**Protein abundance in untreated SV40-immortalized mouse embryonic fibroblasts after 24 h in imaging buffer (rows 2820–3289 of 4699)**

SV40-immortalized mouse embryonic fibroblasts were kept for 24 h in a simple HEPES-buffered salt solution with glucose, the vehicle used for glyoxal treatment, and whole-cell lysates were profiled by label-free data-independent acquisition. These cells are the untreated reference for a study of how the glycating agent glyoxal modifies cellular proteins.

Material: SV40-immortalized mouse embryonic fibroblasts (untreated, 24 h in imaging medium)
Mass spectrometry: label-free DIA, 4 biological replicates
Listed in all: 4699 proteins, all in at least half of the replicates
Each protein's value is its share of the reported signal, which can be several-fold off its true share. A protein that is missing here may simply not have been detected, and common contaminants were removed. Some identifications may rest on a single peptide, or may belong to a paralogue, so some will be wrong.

Map2k3: 32 ppm
Ptk7: 32 ppm
Trim25: 32 ppm
Mrpl22: 32 ppm
Elp5: 32 ppm
Ccdc9: 32 ppm
Gabarapl2: 32 ppm
Kti12: 31 ppm
Nacc1: 31 ppm
Herc4: 31 ppm
Yrdc: 31 ppm
Rif1: 31 ppm
Lars2: 31 ppm
Trim47: 31 ppm
Afg2a: 31 ppm
Szrd1: 31 ppm
Smarcd3: 31 ppm
Sppl2a: 31 ppm
Ntmt1: 31 ppm
Dhx29: 31 ppm
Trps1: 31 ppm
Fdx1: 31 ppm
Ptp4a2/Ptp4a1: 31 ppm
Pacc1: 31 ppm
Dsp: 31 ppm
Nipbl: 31 ppm
Cops7b: 31 ppm
Polr1d: 31 ppm
Pir: 31 ppm
Ldhb: 31 ppm
Nosip: 31 ppm
Abcb1b: 31 ppm
Cks2: 31 ppm
Senp3: 31 ppm
Polr2l: 31 ppm
Ddx56: 31 ppm
Znf280d: 31 ppm
Gusb: 31 ppm
Isg20l2: 31 ppm
Xrn1: 31 ppm
Dimt1: 31 ppm
Dnaaf10: 31 ppm
Atp6v1d: 31 ppm
Rfc1: 31 ppm
Qtrt1: 31 ppm
Thumpd1: 31 ppm
Utp25: 31 ppm
Acsl5: 31 ppm
Ctbp2: 31 ppm
Mrpl46: 31 ppm
Usp19: 31 ppm
Ago2: 31 ppm
Parn: 31 ppm
Stam2: 31 ppm
Csrp2: 31 ppm
Mfn1: 31 ppm
Eif4e2: 31 ppm
Mrpl1: 30 ppm
Slc25a10: 30 ppm
Gatd1: 30 ppm
Dus3l: 30 ppm
Myo1b: 30 ppm
Serf2: 30 ppm
Lancl2: 30 ppm
Ube4a: 30 ppm
Mrpl18: 30 ppm
Lig3: 30 ppm
Mrpl15: 30 ppm
Abcf3: 30 ppm
Rab12: 30 ppm
Nudt9: 30 ppm
Camk2g: 30 ppm
Nudt16l1: 30 ppm
Dph2: 30 ppm
Slc6a6: 30 ppm
Mbd3: 30 ppm
Hint2: 30 ppm
Bcl2l1: 30 ppm
Fto: 30 ppm
Rabif: 30 ppm
Pdgfrb: 30 ppm
Paip2: 30 ppm
Scrib: 30 ppm
Sco1: 30 ppm
Rrp7a: 30 ppm
Fmnl3: 30 ppm
Ak4: 30 ppm
Eed: 30 ppm
Cdc40: 30 ppm
Lztfl1: 30 ppm
Lypla2: 30 ppm
Eps8: 30 ppm
Tdp2: 30 ppm
Jmjd6: 30 ppm
Myd88: 30 ppm
Itga6: 30 ppm
Tubb3: 30 ppm
Card11: 30 ppm
Mff: 30 ppm
Tor1b: 30 ppm
Arfgap3: 30 ppm
Fhip2a: 30 ppm
Slc35b2: 30 ppm
Mtmr2: 30 ppm
Cwc15: 30 ppm
Akr7a2: 30 ppm
Micall2: 30 ppm
Pofut1: 30 ppm
Kgd4: 30 ppm
Dck: 30 ppm
Mrpl10: 30 ppm
Mmut: 30 ppm
Pacsin3: 29 ppm
Wdr4: 29 ppm
Ppfibp1: 29 ppm
Erap1: 29 ppm
Rhob: 29 ppm
Stxbp3: 29 ppm
Pla2g15: 29 ppm
Fhod1: 29 ppm
Rbm42: 29 ppm
Impa2: 29 ppm
Cnpy4: 29 ppm
Ccdc102a: 29 ppm
Glce: 29 ppm
Aldh6a1: 29 ppm
Taok1: 29 ppm
Rhot1: 29 ppm
Schip1: 29 ppm
Mettl3: 29 ppm
Riox2: 29 ppm
Manbal: 29 ppm
Clcc1: 29 ppm
Stat3: 29 ppm
Map7d3: 29 ppm
Thada: 29 ppm
Gys2: 29 ppm
Cdh2: 29 ppm
Dpp9: 29 ppm
Isy1: 29 ppm
Vps28: 29 ppm
Utp3: 29 ppm
Rabgef1: 29 ppm
Emb: 29 ppm
Copz2: 29 ppm
Nipsnap3b: 29 ppm
Snrnp27: 29 ppm
Map1lc3a: 29 ppm
Lsm1: 29 ppm
Cul4a: 29 ppm
Crlf3: 29 ppm
Spryd4: 29 ppm
Trappc2l: 29 ppm
Tmem30a: 29 ppm
Cr1l: 29 ppm
Coa3: 29 ppm
Appl1: 29 ppm
Pepd: 29 ppm
Fam136a: 29 ppm
Ube2c: 29 ppm
Sptlc1: 28 ppm
Bad: 28 ppm
Ddx50: 28 ppm
Yipf4: 28 ppm
Prkag1: 28 ppm
Rassf1: 28 ppm
Pdxk: 28 ppm
Riox1: 28 ppm
Nelfe: 28 ppm
Txnl4a: 28 ppm
Ehmt2: 28 ppm
Pdpk1: 28 ppm
Mrps2: 28 ppm
Hibch: 28 ppm
Tacc3: 28 ppm
Sik3: 28 ppm
Cpt2: 28 ppm
Zfp36l2: 28 ppm
Tmem245: 28 ppm
Ccdc134: 28 ppm
Hspbap1: 28 ppm
Nrbp1: 28 ppm
Impact: 28 ppm
Polr2i: 28 ppm
Pwp1: 28 ppm
Commd9: 28 ppm
Pon3: 28 ppm
Mrfap1: 28 ppm
Ptpn21: 28 ppm
Incenp: 28 ppm
Rab21: 28 ppm
Pax3: 28 ppm
Cpped1: 28 ppm
Mecp2: 28 ppm
Smpd2: 28 ppm
Nab2: 28 ppm
Smap1: 28 ppm
Cwf19l1: 28 ppm
Stx4: 28 ppm
Hdhd2: 28 ppm
Adat2: 28 ppm
Cfap36: 28 ppm
Anapc7: 28 ppm
Coasy: 28 ppm
Tbrg4: 28 ppm
Pcyt2: 28 ppm
Akt1: 28 ppm
Man1b1: 28 ppm
Stk38: 28 ppm
Morc2a: 28 ppm
Itga3: 27 ppm
Gnao1: 27 ppm
Epn2: 27 ppm
Itsn1: 27 ppm
Hmmr: 27 ppm
Adam9: 27 ppm
Snx8: 27 ppm
Abhd10: 27 ppm
Llgl1: 27 ppm
Kat7: 27 ppm
Arhgef40: 27 ppm
Mrpl20: 27 ppm
Ddx52: 27 ppm
Pgpep1: 27 ppm
Ube2o: 27 ppm
Abi1: 27 ppm
Gbe1: 27 ppm
Ripk3: 27 ppm
Tex30: 27 ppm
Strn4: 27 ppm
Arfgap1: 27 ppm
Slbp: 27 ppm
Vps35l: 27 ppm
Ppp1r21: 27 ppm
Gins1: 27 ppm
Ston1: 27 ppm
Mrps15: 27 ppm
Prrc1: 27 ppm
Kdm3b: 27 ppm
Tes: 27 ppm
Pxn: 27 ppm
Chmp2a: 27 ppm
Gfer: 27 ppm
Ccdc43: 27 ppm
Hccs: 27 ppm
Nudt2: 27 ppm
Tram1: 27 ppm
Vps16: 27 ppm
Nqo1: 27 ppm
Msi2: 27 ppm
Pcyox1l: 27 ppm
Os9: 27 ppm
Q6PIU9 Uncharacterized protein FLJ45252 homolog: 27 ppm
Nfib: 27 ppm
Thyn1: 27 ppm
Fech: 27 ppm
Tubgcp2: 27 ppm
Cmip: 27 ppm
Col6a1: 27 ppm
Wbp4: 27 ppm
Prkcb: 27 ppm
Scrn1: 27 ppm
Ldah: 27 ppm
Kdsr: 27 ppm
IntS13: 27 ppm
Mtres1: 27 ppm
Mrpl39: 27 ppm
Thoc6: 27 ppm
Ltn1: 27 ppm
Mdc1: 27 ppm
Ctcf: 27 ppm
Fam177a1: 27 ppm
Mfge8: 27 ppm
Setd3: 26 ppm
Cebpz: 26 ppm
Ccdc93: 26 ppm
Naf1: 26 ppm
Mrpl17: 26 ppm
Rbbp9: 26 ppm
Kdelr3: 26 ppm
Tmem87a: 26 ppm
Wipf1: 26 ppm
Nxn: 26 ppm
Mrpl24: 26 ppm
Fam3c: 26 ppm
Papola: 26 ppm
Mrps30: 26 ppm
Uevld: 26 ppm
Exosc10: 26 ppm
Bcl10: 26 ppm
Sdhd: 26 ppm
Slc27a4: 26 ppm
Opa3: 26 ppm
Dnaja3: 26 ppm
Akap9: 26 ppm
Uck2: 26 ppm
Hip1: 26 ppm
Septin10: 26 ppm
Cit: 26 ppm
Tnpo3: 26 ppm
Txndc9: 26 ppm
Mrps21: 26 ppm
Baz1a: 26 ppm
Ndufs5: 26 ppm
Capn6: 26 ppm
Emc10: 26 ppm
Mak16: 26 ppm
Tomm20: 26 ppm
Irf3: 26 ppm
Med8: 26 ppm
Haus7: 26 ppm
Aurka: 26 ppm
Hsdl1: 26 ppm
Ppil3: 26 ppm
Hmox1: 26 ppm
Cert1: 26 ppm
Grcc10: 26 ppm
Tamm41: 26 ppm
Mtnd4: 26 ppm
Cd99: 26 ppm
Cdk9: 26 ppm
Atg4b: 26 ppm
Stim1: 26 ppm
Atad2: 26 ppm
Kntc1: 25 ppm
Gga1: 25 ppm
Ube4b: 25 ppm
Cdc20: 25 ppm
Tom1l2: 25 ppm
Ddx10: 25 ppm
Arsb: 25 ppm
Alkbh5: 25 ppm
Tmem97: 25 ppm
Ube2a: 25 ppm
Dhodh: 25 ppm
Wdr70: 25 ppm
L2hgdh: 25 ppm
Cenpa: 25 ppm
Rbm28: 25 ppm
Nfyc: 25 ppm
Lsm5: 25 ppm
Mark3: 25 ppm
Pard3: 25 ppm
Washc3: 25 ppm
Mecr: 25 ppm
Nqo2: 25 ppm
Creld2: 25 ppm
Fads2: 25 ppm
Cirbp: 25 ppm
Tbl1x: 25 ppm
Ddx41: 25 ppm
Prune1: 25 ppm
Qrich1: 25 ppm
Col6a2: 25 ppm
Msrb3: 25 ppm
Gorab: 25 ppm
Trmt10c: 25 ppm
Cwc27: 25 ppm
Ranbp9: 25 ppm
Nfs1: 25 ppm
Ncapd3: 25 ppm
Rab31: 25 ppm
Eml4: 25 ppm
Q91V76 Ester hydrolase C11orf54 homolog: 25 ppm
Eef1akmt1: 25 ppm
Spats2: 25 ppm
Scoc: 25 ppm
Apip: 25 ppm
Mapt: 25 ppm
Nubp1: 25 ppm
Prkd3: 25 ppm
Glt8d1: 25 ppm
Znf593: 25 ppm
Ttc27: 25 ppm
Comtd1: 25 ppm
Rnaseh2b: 25 ppm
Wasl: 25 ppm
Nhlrc2: 25 ppm
Arsa: 25 ppm
Rp2: 25 ppm
Naxd: 25 ppm
Asf1b: 25 ppm
Rimoc1: 25 ppm
Xab2: 25 ppm
Cul7: 25 ppm
Cetn2: 25 ppm
Eci2: 25 ppm
Ska3: 25 ppm
Nop14: 24 ppm
Txn2: 24 ppm
Mgat2: 24 ppm
Derl2: 24 ppm
Ptgs1: 24 ppm
Commd8: 24 ppm
Kin: 24 ppm
Ethe1: 24 ppm
H2ac20/Hist2h2aa1: 24 ppm
Las1l: 24 ppm
Mrpl49: 24 ppm
Ttc39b: 24 ppm
Rsrc2: 24 ppm
Otud6b: 24 ppm
Hars2: 24 ppm
Mpdu1: 24 ppm
Timm22: 24 ppm
Mcmbp: 24 ppm
Mrpl40: 24 ppm
Mrpl58: 24 ppm
Gsk3a: 24 ppm
Junb: 24 ppm
Rrp1: 24 ppm
Cspg4: 24 ppm
Fam210a: 24 ppm
Eif2ak2: 24 ppm
Cd2bp2: 24 ppm
Dclk1: 24 ppm
Rnf126: 24 ppm
Haus1: 24 ppm
Tmlhe: 24 ppm
Pnpt1: 24 ppm
Acp2: 24 ppm
Cpt1a: 24 ppm
Nkap: 24 ppm
Ptpra: 24 ppm
Hddc2: 24 ppm
Nr2c2ap: 24 ppm
Grb10: 24 ppm
Irf2bpl: 24 ppm
Cpe: 24 ppm
Fcf1: 24 ppm
Sumf2: 24 ppm
Phldb1: 24 ppm
Rap2a: 24 ppm
Vrk2: 24 ppm
Stom: 24 ppm
Cmss1: 24 ppm
Thoc3: 24 ppm
Mrps35: 24 ppm
Plekho2: 24 ppm
Ckap2: 24 ppm
Ric8a: 23 ppm
Bloc1s4: 23 ppm
Sco2: 23 ppm
Haus4: 23 ppm
Utp14a: 23 ppm
Gale: 23 ppm
Trappc4: 23 ppm
Epb41l1: 23 ppm
Lrch3: 23 ppm
Nsd2: 23 ppm
Hgh1: 23 ppm
Polr2g: 23 ppm
Dera: 23 ppm
Naa35: 23 ppm
Prmt3: 23 ppm
Mcts1: 23 ppm
Prc1: 23 ppm
Mrpl53: 23 ppm
Map2k4: 23 ppm
Acbd5: 23 ppm
Bub1b: 23 ppm
Mast4: 23 ppm
Cnot9: 23 ppm
Slc7a6: 23 ppm
Ankrd28: 23 ppm
Ythdf2: 23 ppm
Ttl: 23 ppm
Fntb: 23 ppm
Ube2t: 23 ppm
Nvl: 23 ppm